Oryza sativa Ubiquitin carboxyl-terminal hydrolase (P0496C02.127)

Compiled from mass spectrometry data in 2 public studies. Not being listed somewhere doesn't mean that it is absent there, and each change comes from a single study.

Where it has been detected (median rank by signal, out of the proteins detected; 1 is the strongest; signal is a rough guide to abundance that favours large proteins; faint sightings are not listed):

leaf	#2500 of 7700 (2 studies, 2400 to 2600)
seed	#4000 of 6000 (1 study)

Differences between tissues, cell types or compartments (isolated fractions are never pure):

seed vs leaf — Oryza sativa — 2.4-fold lower (n=3)